BCCIP (Protein BCCIP homolog) in Gallus gallus [E1BUA8]

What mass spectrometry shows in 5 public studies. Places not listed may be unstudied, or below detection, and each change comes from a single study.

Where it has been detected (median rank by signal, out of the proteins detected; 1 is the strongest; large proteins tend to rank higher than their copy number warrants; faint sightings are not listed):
- chondrogenic micromass culture | #1800 of 5900 (1 study)
- DT40 cells | #2300 of 5100 (2 studies, 1600 to 2900)
- bursa of Fabricius (Gallus gallus with Reticuloendotheliosis virus) | #3000 of 5600 (1 study)
- liver | #3600 of 5300 (1 study)

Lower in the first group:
- day 15 vs day 1 of chondrogenic culture [chondrogenic micromass cultures from chicken embryonic limb bud chondroprogenitor cells]: 1.6-fold (n=3)
- day 6 vs day 1 of chondrogenic culture [chondrogenic micromass cultures from chicken embryonic limb bud chondroprogenitor cells]: 2.2-fold (n=3)